Title: tfa Serotransferrin in Salmo salar

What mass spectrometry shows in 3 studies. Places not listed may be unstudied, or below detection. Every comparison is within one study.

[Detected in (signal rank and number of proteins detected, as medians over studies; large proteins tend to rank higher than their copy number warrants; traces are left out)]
- blood serum  no. 4 of 440 (1 study)
- blood plasma  no. 6 of 370 (1 study)
- skin mucus  no. 250 of 860 (1 study)